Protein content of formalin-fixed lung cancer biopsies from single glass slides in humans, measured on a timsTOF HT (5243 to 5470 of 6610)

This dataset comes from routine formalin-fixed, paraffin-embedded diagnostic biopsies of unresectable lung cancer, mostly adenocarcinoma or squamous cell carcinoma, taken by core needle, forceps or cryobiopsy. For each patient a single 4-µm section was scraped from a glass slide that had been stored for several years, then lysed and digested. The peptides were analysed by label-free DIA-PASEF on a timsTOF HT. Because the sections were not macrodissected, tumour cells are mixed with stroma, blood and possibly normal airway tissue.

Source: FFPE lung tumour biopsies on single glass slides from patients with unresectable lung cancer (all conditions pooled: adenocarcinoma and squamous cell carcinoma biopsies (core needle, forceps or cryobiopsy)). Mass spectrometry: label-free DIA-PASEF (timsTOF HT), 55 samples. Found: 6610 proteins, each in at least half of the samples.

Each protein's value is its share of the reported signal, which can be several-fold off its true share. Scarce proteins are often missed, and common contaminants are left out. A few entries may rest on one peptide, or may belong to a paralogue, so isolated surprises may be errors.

| gene | accession | protein name | abundance (ppm) | found in |
| --- | --- | --- | --- | --- |
| ARVCF | O00192 | Splicing regulator ARVCF | 20 | 39/55 |
| PLD2 | O14939 | Phospholipase D2 | 20 | 44/55 |
| ACAD10 | Q6JQN1 | Acyl-CoA dehydrogenase family member 10 | 20 | 46/55 |
| PAK1IP1 | Q9NWT1 | p21-activated protein kinase-interacting protein 1 | 20 | 45/55 |
| NCDN | Q9UBB6 | Neurochondrin | 20 | 54/55 |
| ITGA7 | Q13683 | Integrin alpha-7 | 20 | 38/55 |
| CBR3 | O75828 | Carbonyl reductase [NADPH] 3 | 20 | 37/55 |
| ATP8B1 | O43520 | Phospholipid-transporting ATPase IC | 20 | 40/55 |
| EPHX2 | P34913 | Bifunctional epoxide hydrolase 2 | 20 | 49/55 |
| CFHR1 | Q03591 | Complement factor H-related protein 1 | 20 | 29/55 |
| SULF1 | Q8IWU6 | Extracellular sulfatase Sulf-1 | 20 | 41/55 |
| POLD4 | Q9HCU8 | DNA polymerase delta subunit 4 | 20 | 37/55 |
| PPIP5K2 | O43314 | Inositol hexakisphosphate and diphosphoinositol-pentakisphosphate kinase 2 | 20 | 48/55 |
| PIK3IP1 | Q96FE7 | Phosphoinositide-3-kinase-interacting protein 1 | 20 | 43/55 |
| PRTFDC1 | Q9NRG1 | Phosphoribosyltransferase domain-containing protein 1 | 20 | 32/55 |
| POLR3F | Q9H1D9 | DNA-directed RNA polymerase III subunit RPC6 | 20 | 32/55 |
| VPS13A | Q96RL7 | Intermembrane lipid transfer protein VPS13A | 20 | 47/55 |
| PFDN5 | Q99471 | Prefoldin subunit 5 | 20 | 55/55 |
| GTF3C6 | Q969F1 | General transcription factor 3C polypeptide 6 | 20 | 42/55 |
| CELF1 | Q92879 | CUGBP Elav-like family member 1 | 20 | 55/55 |
| TSC22D1 | Q15714 | TSC22 domain family protein 1 | 20 | 45/55 |
| RGL2 | O15211 | Ral guanine nucleotide dissociation stimulator-like 2 | 20 | 42/55 |
| USP13 | Q92995 | Ubiquitin carboxyl-terminal hydrolase 13 | 20 | 37/55 |
| BAZ2A | Q9UIF9 | Bromodomain adjacent to zinc finger domain protein 2A | 20 | 41/55 |
| PDZD8 | Q8NEN9 | PDZ domain-containing protein 8 | 20 | 47/55 |
| NPL | Q9BXD5 | N-acetylneuraminate lyase | 20 | 46/55 |
| BCAS3 | Q9H6U6 | BCAS3 microtubule associated cell migration factor | 20 | 34/55 |
| GLE1 | Q53GS7 | mRNA export factor GLE1 | 20 | 39/55 |
| CYTH4 | Q9UIA0 | Cytohesin-4 | 20 | 33/55 |
| SOS1 | Q07889 | Son of sevenless homolog 1 | 20 | 45/55 |
| GPC6 | Q9Y625 | Glypican-6 | 20 | 32/55 |
| STAT6 | P42226 | Signal transducer and activator of transcription 6 | 20 | 53/55 |
| PTPRG | P23470 | Receptor-type tyrosine-protein phosphatase gamma | 20 | 48/55 |
| RBBP5 | Q15291 | Retinoblastoma-binding protein 5 | 19 | 50/55 |
| LLGL1 | Q15334 | Lethal(2) giant larvae protein homolog 1 | 19 | 49/55 |
| GFPT2 | O94808 | Glutamine--fructose-6-phosphate aminotransferase [isomerizing] 2 | 19 | 39/55 |
| SOS2 | Q07890 | Son of sevenless homolog 2 | 19 | 32/55 |
| E2F4 | Q16254 | Transcription factor E2F4 | 19 | 44/55 |
| MAN1B1 | Q9UKM7 | Endoplasmic reticulum mannosyl-oligosaccharide 1,2-alpha-mannosidase | 19 | 52/55 |
| NAT1 | P18440 | Arylamine N-acetyltransferase 1 | 19 | 53/55 |
| RRP8 | O43159 | Ribosomal RNA-processing protein 8 | 19 | 38/55 |
| TUT7 | Q5VYS8 | Terminal uridylyltransferase 7 | 19 | 51/55 |
| HEATR5B | Q9P2D3 | HEAT repeat-containing protein 5B | 19 | 50/55 |
| EHBP1 | Q8NDI1 | EH domain-binding protein 1 | 19 | 51/55 |
| NEDD4 | P46934 | E3 ubiquitin-protein ligase NEDD4 | 19 | 53/55 |
| IGFBP2 | P18065 | Insulin-like growth factor-binding protein 2 | 19 | 36/55 |
| ATG2A | Q2TAZ0 | Autophagy-related protein 2 homolog A | 19 | 38/55 |
| MINK1 | Q8N4C8 | Misshapen-like kinase 1 | 19 | 50/55 |
| KIN | O60870 | DNA/RNA-binding protein KIN17 | 19 | 42/55 |
| MLKL | Q8NB16 | Mixed lineage kinase domain-like protein | 19 | 41/55 |
| POLD2 | P49005 | DNA polymerase delta subunit 2 | 19 | 47/55 |
| CIAO1 | O76071 | Probable cytosolic iron-sulfur protein assembly protein CIAO1 | 19 | 48/55 |
| PPP1R11 | O60927 | E3 ubiquitin-protein ligase PPP1R11 | 19 | 41/55 |
| UNC93B1 | Q9H1C4 | Protein unc-93 homolog B1 | 19 | 42/55 |
| COQ7 | Q99807 | NADPH-dependent 3-demethoxyubiquinone 3-hydroxylase, mitochondrial | 19 | 50/55 |
| CSNK1G1 | Q9HCP0 | Casein kinase I isoform gamma-1 | 19 | 50/55 |
| SASH3 | O75995 | SAM and SH3 domain-containing protein 3 | 19 | 40/55 |
| TRIM33 | Q9UPN9 | E3 ubiquitin-protein ligase TRIM33 | 19 | 49/55 |
| FASTKD2 | Q9NYY8 | FAST kinase domain-containing protein 2, mitochondrial | 19 | 47/55 |
| MIB1 | Q86YT6 | E3 ubiquitin-protein ligase MIB1 | 19 | 47/55 |
| PEX1 | O43933 | Peroxisomal ATPase PEX1 | 19 | 47/55 |
| SMARCAL1 | Q9NZC9 | SWI/SNF-related matrix-associated actin-dependent regulator of chromatin subfamily A-like protein 1 | 19 | 43/55 |
| MTMR9 | Q96QG7 | Myotubularin-related protein 9 | 19 | 54/55 |
| GIGYF1 | O75420 | GRB10-interacting GYF protein 1 | 19 | 48/55 |
| PYGO2 | Q9BRQ0 | Pygopus homolog 2 | 19 | 45/55 |
| C11orf98 | E9PRG8 | Uncharacterized protein C11orf98 | 19 | 28/55 |
| PBRM1 | Q86U86 | Protein polybromo-1 | 19 | 48/55 |
| THUMPD3 | Q9BV44 | tRNA (guanine(6)-N(2))-methyltransferase THUMP3 | 19 | 45/55 |
| UBASH3B | Q8TF42 | Ubiquitin-associated and SH3 domain-containing protein B | 19 | 36/55 |
| GCC2 | Q8IWJ2 | GRIP and coiled-coil domain-containing protein 2 | 19 | 51/55 |
| HDDC2 | Q7Z4H3 | 5'-deoxynucleotidase HDDC2 | 19 | 51/55 |
| SPEN | Q96T58 | Msx2-interacting protein | 19 | 49/55 |
| TAB2 | Q9NYJ8 | TGF-beta-activated kinase 1 and MAP3K7-binding protein 2 | 19 | 43/55 |
| PLSCR3 | Q9NRY6 | Phospholipid scramblase 3 | 19 | 42/55 |
| PATJ | Q8NI35 | InaD-like protein | 19 | 31/55 |
| ARHGAP5 | Q13017 | Rho GTPase-activating protein 5 | 19 | 47/55 |
| RDH10 | Q8IZV5 | Retinol dehydrogenase 10 | 19 | 45/55 |
| NGDN | Q8NEJ9 | Neuroguidin | 19 | 42/55 |
| ACTR8 | Q9H981 | Actin-related protein 8 | 19 | 36/55 |
| NARF | Q9UHQ1 | Nuclear prelamin A recognition factor | 19 | 40/55 |
| CHDH | Q8NE62 | Choline dehydrogenase, mitochondrial | 19 | 35/55 |
| TAF8 | Q7Z7C8 | Transcription initiation factor TFIID subunit 8 | 19 | 50/55 |
| ATF7IP | Q6VMQ6 | Activating transcription factor 7-interacting protein 1 | 19 | 49/55 |
| RIOK1 | Q9BRS2 | Serine/threonine-protein kinase RIO1 | 19 | 34/55 |
| ACSF3 | Q4G176 | Malonate--CoA ligase ACSF3, mitochondrial | 19 | 54/55 |
| PRPF18 | Q99633 | Pre-mRNA-splicing factor 18 | 19 | 45/55 |
| COL6A5 | A8TX70 | Collagen alpha-5(VI) chain | 19 | 30/55 |
| TMOD2 | Q9NZR1 | Tropomodulin-2 | 19 | 42/55 |
| CPM | P14384 | Carboxypeptidase M | 19 | 45/55 |
| CD84 | Q9UIB8 | SLAM family member 5 | 19 | 44/55 |
| ZNF609 | O15014 | Zinc finger protein 609 | 19 | 37/55 |
| MLLT1 | Q03111 | Protein ENL | 19 | 32/55 |
| EDEM2 | Q9BV94 | ER degradation-enhancing alpha-mannosidase-like protein 2 | 19 | 38/55 |
| MRPS34 | P82930 | Small ribosomal subunit protein mS34 | 19 | 47/55 |
| FBXO7 | Q9Y3I1 | F-box only protein 7 | 19 | 48/55 |
| WNT11 | O96014 | Protein Wnt-11 | 19 | 33/55 |
| VNN2 | O95498 | Pantetheine hydrolase VNN2 | 19 | 34/55 |
| NOS3 | P29474 | Nitric oxide synthase 3 | 19 | 48/55 |
| CD247 | P20963 | T-cell surface glycoprotein CD3 zeta chain | 19 | 36/55 |
| MED24 | O75448 | Mediator of RNA polymerase II transcription subunit 24 | 19 | 48/55 |
| MALT1 | Q9UDY8 | Mucosa-associated lymphoid tissue lymphoma translocation protein 1 | 19 | 40/55 |
| WDR75 | Q8IWA0 | WD repeat-containing protein 75 | 19 | 43/55 |
| TMEM222 | Q9H0R3 | Transmembrane protein 222 | 19 | 49/55 |
| ZNF593 | O00488 | Zinc finger protein 593 | 19 | 41/55 |
| ACAD11 | Q709F0 | Acyl-CoA dehydrogenase family member 11 | 19 | 32/55 |
| TNIK | Q9UKE5 | TRAF2 and NCK-interacting protein kinase | 19 | 38/55 |
| PLAC9 | Q5JTB6 | Placenta-specific protein 9 | 19 | 35/55 |
| UBE2G2 | P60604 | Ubiquitin-conjugating enzyme E2 G2 | 19 | 53/55 |
| PPP1R12B | O60237 | Protein phosphatase 1 regulatory subunit 12B | 19 | 42/55 |
| ANAPC1 | Q9H1A4 | Anaphase-promoting complex subunit 1 | 19 | 47/55 |
| MIER1 | Q8N108 | Mesoderm induction early response protein 1 | 19 | 49/55 |
| TNFAIP8L2 | Q6P589 | Tumor necrosis factor alpha-induced protein 8-like protein 2 | 19 | 49/55 |
| MMADHC | Q9H3L0 | Cobalamin trafficking protein CblD | 19 | 28/55 |
| GTF2H1 | P32780 | General transcription factor IIH subunit 1 | 19 | 54/55 |
| STX16 | O14662 | Syntaxin-16 | 19 | 33/55 |
| GREM1 | O60565 | Gremlin-1 | 19 | 28/55 |
| GALNT6 | Q8NCL4 | Polypeptide N-acetylgalactosaminyltransferase 6 | 19 | 41/55 |
| AP5B1 | Q2VPB7 | AP-5 complex subunit beta-1 | 19 | 44/55 |
| SLC30A5 | Q8TAD4 | Proton-coupled zinc antiporter SLC30A5 | 19 | 40/55 |
| SMC6 | Q96SB8 | Structural maintenance of chromosomes protein 6 | 19 | 41/55 |
| ADSS1 | Q8N142 | Adenylosuccinate synthetase isozyme 1 | 19 | 40/55 |
| ECHDC3 | Q96DC8 | Enoyl-CoA hydratase domain-containing protein 3, mitochondrial | 19 | 35/55 |
| HAUS5 | O94927 | HAUS augmin-like complex subunit 5 | 19 | 35/55 |
| CCDC88B | A6NC98 | Coiled-coil domain-containing protein 88B | 19 | 50/55 |
| ZC2HC1A | Q96GY0 | Zinc finger C2HC domain-containing protein 1A | 19 | 41/55 |
| PORCN | Q9H237 | Protein-serine O-palmitoleoyltransferase porcupine | 19 | 44/55 |
| PDCD2 | Q16342 | Programmed cell death protein 2 | 19 | 45/55 |
| WAPL | Q7Z5K2 | Wings apart-like protein homolog | 19 | 40/55 |
| MINPP1 | Q9UNW1 | Multiple inositol polyphosphate phosphatase 1 | 19 | 34/55 |
| COQ5 | Q5HYK3 | 2-methoxy-6-polyprenyl-1,4-benzoquinol methylase, mitochondrial | 19 | 41/55 |
| GNB4 | Q9HAV0 | Guanine nucleotide-binding protein subunit beta-4 | 19 | 44/55 |
| CCL19 | Q99731 | C-C motif chemokine 19 | 19 | 32/55 |
| IMP4 | Q96G21 | U3 small nucleolar ribonucleoprotein protein IMP4 | 19 | 36/55 |
| CNNM4 | Q6P4Q7 | Metal transporter CNNM4 | 19 | 46/55 |
| MMP19 | Q99542 | Matrix metalloproteinase-19 | 19 | 29/55 |
| PTEN | P60484 | Phosphatidylinositol 3,4,5-trisphosphate 3-phosphatase and dual-specificity protein phosphatase PTEN | 19 | 46/55 |
| SGCB | Q16585 | Beta-sarcoglycan | 19 | 33/55 |
| GNPDA2 | Q8TDQ7 | Glucosamine-6-phosphate deaminase 2 | 19 | 42/55 |
| TARBP1 | Q13395 | tRNA (guanosine(18)-2'-O)-methyltransferase TARBP1 | 18 | 47/55 |
| PIGS | Q96S52 | GPI-anchor transamidase component PIGS | 18 | 51/55 |
| MEGF6 | O75095 | Multiple epidermal growth factor-like domains protein 6 | 18 | 31/55 |
| LENG9 | Q96B70 | Leukocyte receptor cluster member 9 | 18 | 49/55 |
| LETMD1 | Q6P1Q0 | LETM1 domain-containing protein 1 | 18 | 48/55 |
| EP400 | Q96L91 | E1A-binding protein p400 | 18 | 48/55 |
| ERICH3 | Q5RHP9 | Glutamate-rich protein 3 | 18 | 38/55 |
| CAMK1 | Q14012 | Calcium/calmodulin-dependent protein kinase type 1 | 18 | 41/55 |
| TMEM119 | Q4V9L6 | Transmembrane protein 119 | 18 | 48/55 |
| BSDC1 | Q9NW68 | BSD domain-containing protein 1 | 18 | 46/55 |
| NOA1 | Q8NC60 | Nitric oxide-associated protein 1 | 18 | 34/55 |
| MAPKAPK3 | Q16644 | MAP kinase-activated protein kinase 3 | 18 | 36/55 |
| IPO8 | O15397 | Importin-8 | 18 | 51/55 |
| RAI1 | Q7Z5J4 | Retinoic acid-induced protein 1 | 18 | 47/55 |
| USP8 | P40818 | Ubiquitin carboxyl-terminal hydrolase 8 | 18 | 48/55 |
| HOPX | Q9BPY8 | Homeodomain-only protein | 18 | 39/55 |
| RSRC1 | Q96IZ7 | Serine/Arginine-related protein 53 | 18 | 46/55 |
| SERPINB7 | O75635 | Serpin B7 | 18 | 46/55 |
| ADPGK | Q9BRR6 | ADP-dependent glucokinase | 18 | 53/55 |
| MAP3K5 | Q99683 | Mitogen-activated protein kinase kinase kinase 5 | 18 | 42/55 |
| NT5DC3 | Q86UY8 | 5'-nucleotidase domain-containing protein 3 | 18 | 48/55 |
| PEX16 | Q9Y5Y5 | Peroxisomal membrane protein PEX16 | 18 | 41/55 |
| SLCO2B1 | O94956 | Solute carrier organic anion transporter family member 2B1 | 18 | 41/55 |
| FMNL3 | Q8IVF7 | Formin-like protein 3 | 18 | 40/55 |
| SUCLG1 | P53597 | Succinate--CoA ligase [ADP/GDP-forming] subunit alpha, mitochondrial | 18 | 50/55 |
| ATN1 | P54259 | Atrophin-1 | 18 | 32/55 |
| CFI | P05156 | Complement factor I | 18 | 30/55 |
| IREB2 | P48200 | Iron-responsive element-binding protein 2 | 18 | 51/55 |
| ARSD | P51689 | Arylsulfatase D | 18 | 30/55 |
| MPLKIP | Q8TAP9 | M-phase-specific PLK1-interacting protein | 18 | 38/55 |
| JUN | P05412 | Transcription factor Jun | 18 | 43/55 |
| ZNRF2 | Q8NHG8 | E3 ubiquitin-protein ligase ZNRF2 | 18 | 42/55 |
| NSD3 | Q9BZ95 | Histone-lysine N-methyltransferase NSD3 | 18 | 51/55 |
| SRXN1 | Q9BYN0 | Sulfiredoxin-1 | 18 | 37/55 |
| LDAH | Q9H6V9 | Lipid droplet-associated hydrolase | 18 | 51/55 |
| PPP2R1B | P30154 | Serine/threonine-protein phosphatase 2A 65 kDa regulatory subunit A beta isoform | 18 | 50/55 |
| FTO | Q9C0B1 | Alpha-ketoglutarate-dependent dioxygenase FTO | 18 | 38/55 |
| FASTKD5 | Q7L8L6 | FAST kinase domain-containing protein 5, mitochondrial | 18 | 37/55 |
| SH3D19 | Q5HYK7 | SH3 domain-containing protein 19 | 18 | 46/55 |
| NLRP2 | Q9NX02 | NACHT, LRR and PYD domains-containing protein 2 | 18 | 28/55 |
| EHMT1 | Q9H9B1 | Histone-lysine N-methyltransferase EHMT1 | 18 | 44/55 |
| TAPT1 | Q6NXT6 | Transmembrane anterior posterior transformation protein 1 homolog | 18 | 44/55 |
| ISOC2 | Q96AB3 | Isochorismatase domain-containing protein 2 | 18 | 52/55 |
| FBN2 | P35556 | Fibrillin-2 | 18 | 33/55 |
| TOE1 | Q96GM8 | Target of EGR1 protein 1 | 18 | 48/55 |
| BABAM1 | Q9NWV8 | BRISC and BRCA1-A complex member 1 | 18 | 44/55 |
| ITGA11 | Q9UKX5 | Integrin alpha-11 | 18 | 33/55 |
| NSMCE1 | Q8WV22 | Non-structural maintenance of chromosomes element 1 homolog | 18 | 43/55 |
| MTMR2 | Q13614 | Phosphatidylinositol-3,5-bisphosphate 3-phosphatase MTMR2 | 18 | 39/55 |
| PGP | A6NDG6 | Glycerol-3-phosphate phosphatase | 18 | 38/55 |
| POLR3B | Q9NW08 | DNA-directed RNA polymerase III subunit RPC2 | 18 | 48/55 |
| PHF3 | Q92576 | PHD finger protein 3 | 18 | 42/55 |
| TMEM260 | Q9NX78 | Protein O-mannosyl-transferase TMEM260 | 18 | 44/55 |
| HBQ1 | P09105 | Hemoglobin subunit theta-1 | 18 | 29/55 |
| LBH | Q53QV2 | Protein LBH | 18 | 39/55 |
| CHPT1 | Q8WUD6 | Cholinephosphotransferase 1 | 18 | 37/55 |
| MB | P02144 | Myoglobin | 18 | 29/55 |
| SYNC | Q9H7C4 | Syncoilin | 18 | 36/55 |
| ATAD2B | Q9ULI0 | ATPase family AAA domain-containing protein 2B | 18 | 39/55 |
| RNASE4 | P34096 | Ribonuclease 4 | 18 | 33/55 |
| C15orf40 | Q8WUR7 | UPF0235 protein C15orf40 | 18 | 32/55 |
| RIN1 | Q13671 | Ras and Rab interactor 1 | 18 | 40/55 |
| PREPL | Q4J6C6 | Prolyl endopeptidase-like | 18 | 49/55 |
| MGME1 | Q9BQP7 | Mitochondrial genome maintenance exonuclease 1 | 18 | 41/55 |
| IGKV3D-15 | A0A087WSY6 | Immunoglobulin kappa variable 3D-15 | 18 | 31/55 |
| FAT1 | Q14517 | Protocadherin Fat 1 | 18 | 41/55 |
| POP1 | Q99575 | Ribonucleases P/MRP protein subunit POP1 | 18 | 45/55 |
| ADI1 | Q9BV57 | Acireductone dioxygenase | 18 | 42/55 |
| CCDC91 | Q7Z6B0 | Coiled-coil domain-containing protein 91 | 18 | 34/55 |
| HAUS4 | Q9H6D7 | HAUS augmin-like complex subunit 4 | 18 | 47/55 |
| CPXM1 | Q96SM3 | Probable carboxypeptidase X1 | 18 | 36/55 |
| AATF | Q9NY61 | Protein AATF | 18 | 45/55 |
| TRAM1 | Q15629 | Translocating chain-associated membrane protein 1 | 18 | 52/55 |
| INTS7 | Q9NVH2 | Integrator complex subunit 7 | 18 | 51/55 |
| PPM1L | Q5SGD2 | Protein phosphatase 1L | 18 | 43/55 |
| DYNLT1 | P63172 | Dynein light chain Tctex-type 1 | 18 | 50/55 |
| ARHGAP12 | Q8IWW6 | Rho GTPase-activating protein 12 | 18 | 50/55 |
| ZEB2 | O60315 | Zinc finger E-box-binding homeobox 2 | 18 | 43/55 |
| P4HTM | Q9NXG6 | Transmembrane prolyl 4-hydroxylase | 18 | 48/55 |
| SMG6 | Q86US8 | Telomerase-binding protein EST1A | 18 | 40/55 |
| PAN2 | Q504Q3 | PAN2-PAN3 deadenylation complex catalytic subunit PAN2 | 18 | 47/55 |
| LONP2 | Q86WA8 | Lon protease homolog 2, peroxisomal | 18 | 43/55 |
| AP3M1 | Q9Y2T2 | AP-3 complex subunit mu-1 | 18 | 48/55 |
| CYBC1 | Q9BQA9 | Cytochrome b-245 chaperone 1 | 18 | 52/55 |
| ANTXR1 | Q9H6X2 | Anthrax toxin receptor 1 | 18 | 40/55 |
| NF1 | P21359 | Neurofibromin | 18 | 44/55 |
| EPB41L5 | Q9HCM4 | Band 4.1-like protein 5 | 18 | 47/55 |
| PLA2G2A | P14555 | Phospholipase A2, membrane associated | 18 | 36/55 |
| LDLRAP1 | Q5SW96 | Low density lipoprotein receptor adapter protein 1 | 18 | 34/55 |
| INPP4A | Q96PE3 | Inositol polyphosphate-4-phosphatase type I A | 18 | 46/55 |